## Mitochondrial import receptor subunit tom7 (tom7), Schizosaccharomyces pombe

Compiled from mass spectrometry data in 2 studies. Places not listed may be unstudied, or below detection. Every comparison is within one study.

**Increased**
Schizosaccharomyces pombe whole-cell lysates | phosphate-free medium for 8 h vs before starvation | 1.4-fold
Schizosaccharomyces pombe whole-cell lysates | phosphate-free medium for 12 h vs before starvation | 1.5-fold
Schizosaccharomyces pombe whole-cell lysates | phosphate-free medium for 24 h vs before starvation | 1.6-fold

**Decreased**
fission yeast p41-nmt1:slp1 cells grown in EMM | thiamine (4 h, slp1 repression) vs 0 h | 1.5-fold (n=4)
fission yeast p41-nmt1:slp1 cells grown in EMM | thiamine (5 h, slp1 repression) vs 0 h | 1.5-fold (n=4)
fission yeast p41-nmt1:slp1 cells grown in EMM | thiamine (6 h, slp1 repression) vs 0 h | 2-fold (n=4)